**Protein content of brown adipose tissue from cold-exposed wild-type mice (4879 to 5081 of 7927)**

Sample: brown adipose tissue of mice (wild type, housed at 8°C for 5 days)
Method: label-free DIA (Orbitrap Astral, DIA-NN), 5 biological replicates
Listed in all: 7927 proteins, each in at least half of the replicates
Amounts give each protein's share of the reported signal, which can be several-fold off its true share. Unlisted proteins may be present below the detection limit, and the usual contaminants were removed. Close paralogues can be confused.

| Gene | Protein name | Abundance (ppm) | Seen in |
| --- | --- | --- | --- |
| Sh2d4a | SH2 domain-containing protein 4A | 2.2 | 5/5 |
| F9 | Coagulation factor IX | 2.2 | 5/5 |
| Map3k6 | Mitogen-activated protein kinase kinase kinase 6 | 2.2 | 5/5 |
| Tbc1d2 | TBC1 domain family member 2A | 2.2 | 5/5 |
| Adam15 | Disintegrin and metalloproteinase domain-containing protein 15 | 2.2 | 5/5 |
| Fbxo7 | F-box only protein 7 | 2.2 | 5/5 |
| Irak1 | Interleukin-1 receptor-associated kinase 1 | 2.2 | 5/5 |
| Prkrip1 | PRKR-interacting protein 1 | 2.2 | 5/5 |
| Efr3b | Protein EFR3 homolog B | 2.2 | 5/5 |
| Thyn1 | Thymocyte nuclear protein 1 | 2.2 | 5/5 |
| Kptn | KICSTOR complex protein kaptin | 2.2 | 5/5 |
| Akt1s1 | Proline-rich AKT1 substrate 1 | 2.2 | 5/5 |
| Rusf1 | RUS family member 1 | 2.2 | 5/5 |
| Psen1 | Presenilin-1 | 2.2 | 5/5 |
| Aldh18a1 | Delta-1-pyrroline-5-carboxylate synthase | 2.2 | 5/5 |
| Ccdc97 | Coiled-coil domain-containing protein 97 | 2.2 | 4/5 |
| Nfic | Nuclear factor 1 C-type | 2.2 | 5/5 |
| Mib1 | E3 ubiquitin-protein ligase MIB1 | 2.2 | 5/5 |
| Mien1 | Migration and invasion enhancer 1 | 2.2 | 5/5 |
| Ntrk2 | BDNF/NT-3 growth factors receptor | 2.2 | 5/5 |
| Camsap2 | Calmodulin-regulated spectrin-associated protein 2 | 2.2 | 5/5 |
| Cnnm3 | Metal transporter CNNM3 | 2.2 | 5/5 |
| Snx7 | Sorting nexin-7 | 2.2 | 5/5 |
| Tfb1m | Dimethyladenosine transferase 1, mitochondrial | 2.2 | 5/5 |
| Ifit1 | Antiviral innate immune response effector IFIT1 | 2.2 | 5/5 |
| Chd2 | Chromodomain-helicase-DNA-binding protein 2 | 2.2 | 5/5 |
| Tmem87b | Transmembrane protein 87B | 2.2 | 5/5 |
| Golga7 | Golgin subfamily A member 7 | 2.2 | 5/5 |
| Itga3 | Integrin alpha-3 | 2.2 | 5/5 |
| Afap1 | Actin filament-associated protein 1 | 2.2 | 5/5 |
| Cbx8 | Chromobox protein homolog 8 | 2.2 | 5/5 |
| Tenm4 | Teneurin-4 | 2.2 | 5/5 |
| Gnb5 | Guanine nucleotide-binding protein subunit beta-5 | 2.2 | 5/5 |
| Nat10 | RNA cytidine acetyltransferase | 2.2 | 5/5 |
| Reps1 | RalBP1-associated Eps domain-containing protein 1 | 2.2 | 5/5 |
| Gtpbp8 | GTP-binding protein 8 | 2.1 | 5/5 |
| Hoga1 | 4-hydroxy-2-oxoglutarate aldolase, mitochondrial | 2.1 | 5/5 |
| Smad4 | Mothers against decapentaplegic homolog 4 | 2.1 | 5/5 |
| Fyn | Tyrosine-protein kinase Fyn | 2.1 | 5/5 |
| Syne3 | Nesprin-3 | 2.1 | 5/5 |
| Prkdc | DNA-dependent protein kinase catalytic subunit | 2.1 | 5/5 |
| Ttc9c | Tetratricopeptide repeat protein 9C | 2.1 | 5/5 |
| Pex26 | Peroxisome assembly protein 26 | 2.1 | 5/5 |
| Mocos | Molybdenum cofactor sulfurase | 2.1 | 5/5 |
| Aasdhppt | L-aminoadipate-semialdehyde dehydrogenase-phosphopantetheinyl transferase | 2.1 | 5/5 |
| Acsl3 | Fatty acid CoA ligase Acsl3 | 2.1 | 5/5 |
| Synj1 | Synaptojanin-1 | 2.1 | 5/5 |
| Aldh1b1 | Aldehyde dehydrogenase X, mitochondrial | 2.1 | 5/5 |
| Eif1a | Eukaryotic translation initiation factor 1A | 2.1 | 5/5 |
| Mt1 | Metallothionein-1 | 2.1 | 5/5 |
| Slc28a2 | Sodium/nucleoside cotransporter 2 | 2.1 | 5/5 |
| Ranbp9 | Ran-binding protein 9 | 2.1 | 5/5 |
| Trabd | TraB domain-containing protein | 2.1 | 5/5 |
| Ggcx | Vitamin K-dependent gamma-carboxylase | 2.1 | 5/5 |
| Ubac1 | Ubiquitin-associated domain-containing protein 1 | 2.1 | 5/5 |
| Elp2 | Elongator complex protein 2 | 2.1 | 5/5 |
| Myd88 | Myeloid differentiation primary response protein MyD88 | 2.1 | 5/5 |
| Mical1 | [F-actin]-monooxygenase MICAL1 | 2.1 | 5/5 |
| Rfc5 | Replication factor C subunit 5 | 2.1 | 5/5 |
| Sp110 | Sp110 nuclear body protein | 2.1 | 5/5 |
| Arhgap45 | Rho GTPase-activating protein 45 | 2.1 | 5/5 |
| Csnk1d | Casein kinase I isoform delta | 2.1 | 5/5 |
| Notch3 | Neurogenic locus notch homolog protein 3 | 2.1 | 5/5 |
| Cpeb2 | Cytoplasmic polyadenylation element-binding protein 2 | 2.1 | 5/5 |
| Cers4 | Ceramide synthase 4 | 2.1 | 5/5 |
| Ndc1 | Nucleoporin NDC1 | 2.1 | 5/5 |
| Pkp2 | Plakophilin-2 | 2.1 | 5/5 |
| Trio | Triple functional domain protein | 2.1 | 5/5 |
| Ubqln1 | Ubiquilin-1 | 2.1 | 5/5 |
| Elovl1 | Very long chain fatty acid elongase 1 | 2.1 | 5/5 |
| Pwp1 | Periodic tryptophan protein 1 homolog | 2.1 | 5/5 |
| Ercc4 | DNA repair endonuclease XPF | 2.1 | 5/5 |
| Nipal3 | NIPA-like protein 3 | 2.1 | 4/5 |
| Plaur | Urokinase plasminogen activator surface receptor | 2.1 | 5/5 |
| Itch | E3 ubiquitin-protein ligase Itchy | 2.1 | 5/5 |
| Rftn1 | Raftlin | 2.1 | 5/5 |
| Lpar6 | Lysophosphatidic acid receptor 6 | 2.1 | 5/5 |
| Lrch4 | Leucine-rich repeat and calponin homology domain-containing protein 4 | 2 | 5/5 |
| Mthfd1l | Monofunctional C1-tetrahydrofolate synthase, mitochondrial | 2 | 5/5 |
| Timp3 | Metalloproteinase inhibitor 3 | 2 | 5/5 |
| Ube2r2 | Ubiquitin-conjugating enzyme E2 R2 | 2 | 5/5 |
| Apbb2 | Amyloid beta precursor protein binding family B member 2 | 2 | 5/5 |
| Washc3 | WASH complex subunit 3 | 2 | 5/5 |
| Rit1 | GTP-binding protein Rit1 | 2 | 5/5 |
| Fam13a | Protein FAM13A | 2 | 5/5 |
| Sfr1 | Swi5-dependent recombination DNA repair protein 1 homolog | 2 | 5/5 |
| Bag2 | BAG family molecular chaperone regulator 2 | 2 | 5/5 |
| Cnnm2 | Metal transporter CNNM2 | 2 | 5/5 |
| Nudt16l1 | Tudor-interacting repair regulator protein | 2 | 5/5 |
| Man1b1 | Endoplasmic reticulum mannosyl-oligosaccharide 1,2-alpha-mannosidase | 2 | 5/5 |
| Vps28 | Vacuolar protein sorting-associated protein 28 homolog | 2 | 5/5 |
| Mtrf1 | Peptide chain release factor 1, mitochondrial | 2 | 5/5 |
| Ikbkg | NF-kappa-B essential modulator | 2 | 5/5 |
| Ppil4 | Peptidyl-prolyl cis-trans isomerase-like 4 | 2 | 5/5 |
| Masp2 | Mannan-binding lectin serine protease 2 | 2 | 5/5 |
| Ifit3 | Interferon-induced protein with tetratricopeptide repeats 3 | 2 | 5/5 |
| Commd9 | COMM domain-containing protein 9 | 2 | 5/5 |
| Terf2 | Telomeric repeat-binding factor 2 | 2 | 5/5 |
| Ints6 | Integrator complex subunit 6 | 2 | 5/5 |
| Pi4kb | Phosphatidylinositol 4-kinase beta | 2 | 5/5 |
| Fam151b | Protein FAM151B | 2 | 5/5 |
| Slc6a2 | Sodium-dependent noradrenaline transporter | 2 | 5/5 |
| Proz | Vitamin K-dependent protein Z | 2 | 5/5 |
| Prkd2 | Serine/threonine-protein kinase D2 | 2 | 5/5 |
| Wipi1 | WD repeat domain phosphoinositide-interacting protein 1 | 2 | 5/5 |
| Gpsm2 | G-protein-signaling modulator 2 | 2 | 5/5 |
| Grk6 | G protein-coupled receptor kinase 6 | 2 | 5/5 |
| Acsm5 | Acyl-coenzyme A synthetase ACSM5, mitochondrial | 2 | 5/5 |
| Nrm | Nurim | 2 | 5/5 |
| Fkbp7 | Peptidyl-prolyl cis-trans isomerase FKBP7 | 2 | 5/5 |
| Q9CRC3 | UPF0235 protein C15orf40 homolog | 2 | 5/5 |
| Crtap | Cartilage-associated protein | 2 | 5/5 |
| Slc4a7 | Sodium bicarbonate cotransporter 3 | 2 | 5/5 |
| Mad2l1 | Mitotic spindle assembly checkpoint protein MAD2A | 2 | 5/5 |
| Mrpl52 | Large ribosomal subunit protein mL52 | 2 | 5/5 |
| Rnft1 | E3 ubiquitin-protein ligase RNFT1 | 2 | 4/5 |
| Gan | Gigaxonin | 2 | 4/5 |
| Mup20 | Major urinary protein 20 | 2 | 4/5 |
| Mcmbp | Mini-chromosome maintenance complex-binding protein | 2 | 5/5 |
| Gtf2b | Transcription initiation factor IIB | 2 | 5/5 |
| Cfap418 | Cilia- and flagella-associated protein 418 | 2 | 5/5 |
| Idua | Alpha-L-iduronidase | 2 | 5/5 |
| Cdc123 | Translation initiation factor eIF2 assembly protein | 2 | 5/5 |
| Tmed1 | Transmembrane emp24 domain-containing protein 1 | 2 | 5/5 |
| Tor4a | Torsin-4A | 2 | 5/5 |
| Tmem147 | BOS complex subunit TMEM147 | 2 | 5/5 |
| Thg1l | Probable tRNA(His) guanylyltransferase | 1.9 | 5/5 |
| Spg21 | Maspardin | 1.9 | 5/5 |
| Chtop | Chromatin target of PRMT1 protein | 1.9 | 5/5 |
| Adcy9 | Adenylate cyclase type 9 | 1.9 | 5/5 |
| Phc3 | Polyhomeotic-like protein 3 | 1.9 | 5/5 |
| Pml | Protein PML | 1.9 | 5/5 |
| Cd180 | CD180 antigen | 1.9 | 5/5 |
| Phkg2 | Phosphorylase b kinase gamma catalytic chain, liver/testis isoform | 1.9 | 5/5 |
| Peak1 | Inactive tyrosine-protein kinase PEAK1 | 1.9 | 5/5 |
| Tfeb | Transcription factor EB | 1.9 | 5/5 |
| Hpd | 4-hydroxyphenylpyruvate dioxygenase | 1.9 | 3/5 |
| Cdc37l1 | Hsp90 co-chaperone Cdc37-like 1 | 1.9 | 5/5 |
| Rps6ka1 | Ribosomal protein S6 kinase alpha-1 | 1.9 | 5/5 |
| Dido1 | Death-inducer obliterator 1 | 1.9 | 5/5 |
| IntS13 | Integrator complex subunit 13 | 1.9 | 5/5 |
| Ptpn4 | Tyrosine-protein phosphatase non-receptor type 4 | 1.9 | 5/5 |
| Magi1 | Membrane-associated guanylate kinase, WW and PDZ domain-containing protein 1 | 1.9 | 5/5 |
| Tlr3 | Toll-like receptor 3 | 1.9 | 5/5 |
| Cwc22 | Pre-mRNA-splicing factor CWC22 homolog | 1.9 | 5/5 |
| Igkv5-48 | Immunoglobulin kappa variable 5-48 | 1.9 | 5/5 |
| Ifi35 | Interferon-induced 35 kDa protein homolog | 1.9 | 5/5 |
| Q9CYI0 | Protein Njmu-R1 | 1.9 | 5/5 |
| Arhgap35 | Rho GTPase-activating protein 35 | 1.9 | 5/5 |
| Zc2hc1a | Zinc finger C2HC domain-containing protein 1A | 1.9 | 5/5 |
| Nup43 | Nucleoporin Nup43 | 1.9 | 5/5 |
| Mvd | Diphosphomevalonate decarboxylase | 1.9 | 5/5 |
| Lysmd1 | LysM and putative peptidoglycan-binding domain-containing protein 1 | 1.9 | 5/5 |
| RO60 | RNA-binding protein Ro60 | 1.9 | 5/5 |
| Mrpl35 | Large ribosomal subunit protein bL35m | 1.9 | 5/5 |
| Tut7 | Terminal uridylyltransferase 7 | 1.9 | 5/5 |
| Celsr3 | Cadherin EGF LAG seven-pass G-type receptor 3 | 1.9 | 5/5 |
| Rnaset2a/Rnaset2b | Ribonuclease T2-A | 1.9 | 5/5 |
| Taok3 | Serine/threonine-protein kinase TAO3 | 1.9 | 5/5 |
| Gpr107 | Protein GPR107 | 1.9 | 5/5 |
| Nmnat1 | Nicotinamide/nicotinic acid mononucleotide adenylyltransferase 1 | 1.9 | 5/5 |
| Pacsin3 | Protein kinase C and casein kinase II substrate protein 3 | 1.9 | 5/5 |
| Rbp1 | Retinol-binding protein 1 | 1.9 | 5/5 |
| Slc41a3 | Solute carrier family 41 member 3 | 1.9 | 5/5 |
| Map3k5 | Mitogen-activated protein kinase kinase kinase 5 | 1.9 | 5/5 |
| Ap1s2 | AP-1 complex subunit sigma-2 | 1.9 | 5/5 |
| Exosc4 | Exosome complex component RRP41 | 1.9 | 5/5 |
| Cpox | Oxygen-dependent coproporphyrinogen-III oxidase, mitochondrial | 1.9 | 5/5 |
| Fbxl15 | F-box/LRR-repeat protein 15 | 1.9 | 5/5 |
| Mcm4 | DNA replication licensing factor MCM4 | 1.9 | 5/5 |
| Sumf1 | Formylglycine-generating enzyme | 1.9 | 5/5 |
| Crocc | Rootletin | 1.9 | 5/5 |
| Mrpl42 | Large ribosomal subunit protein mL42 | 1.9 | 5/5 |
| Jpt2 | Jupiter microtubule associated homolog 2 | 1.9 | 5/5 |
| Rbsn | Rabenosyn-5 | 1.8 | 5/5 |
| Ociad2 | OCIA domain-containing protein 2 | 1.8 | 5/5 |
| Dnmt1 | DNA (cytosine-5)-methyltransferase 1 | 1.8 | 5/5 |
| Ces3a | Carboxylesterase 3A | 1.8 | 5/5 |
| Akap8 | A-kinase anchor protein 8 | 1.8 | 5/5 |
| Tacc2 | Transforming acidic coiled-coil-containing protein 2 | 1.8 | 5/5 |
| Itfg2 | KICSTOR complex protein ITFG2 | 1.8 | 5/5 |
| Ndufa4l2 | NADH dehydrogenase [ubiquinone] 1 alpha subcomplex subunit 4-like 2 | 1.8 | 5/5 |
| Nup62 | Nuclear pore glycoprotein p62 | 1.8 | 5/5 |
| Stradb | STE20-related kinase adapter protein beta | 1.8 | 5/5 |
| Trmt5 | tRNA (guanine(37)-N(1))-methyltransferase | 1.8 | 5/5 |
| Cpne2 | Copine-2 | 1.8 | 5/5 |
| Slain2 | SLAIN motif-containing protein 2 | 1.8 | 5/5 |
| Dnaaf10 | Dynein axonemal assembly factor 10 | 1.8 | 5/5 |
| Atg101 | Autophagy-related protein 101 | 1.8 | 5/5 |
| Rbm10 | RNA-binding protein 10 | 1.8 | 5/5 |
| Ankrd52 | Serine/threonine-protein phosphatase 6 regulatory ankyrin repeat subunit C | 1.8 | 5/5 |
| Phka1 | Phosphorylase b kinase regulatory subunit alpha, skeletal muscle isoform | 1.8 | 5/5 |
| Spns1 | Protein spinster homolog 1 | 1.8 | 5/5 |
| Ythdf1 | YTH domain-containing family protein 1 | 1.8 | 5/5 |
| Sec61a2 | Protein transport protein Sec61 subunit alpha isoform 2 | 1.8 | 5/5 |
| Prxl2c | Peroxiredoxin-like 2C | 1.8 | 5/5 |
| Nup85 | Nuclear pore complex protein Nup85 | 1.8 | 5/5 |
| Ap3m2 | AP-3 complex subunit mu-2 | 1.8 | 5/5 |
| Wdtc1 | WD and tetratricopeptide repeats protein 1 | 1.8 | 5/5 |
| P01636 | Ig kappa chain V-V region MOPC 149 | 1.8 | 5/5 |
| Porcn | Protein-serine O-palmitoleoyltransferase porcupine | 1.8 | 4/5 |
| Sypl2 | Synaptophysin-like protein 2 | 1.8 | 5/5 |
| Extl2 | Exostosin-like 2 | 1.8 | 4/5 |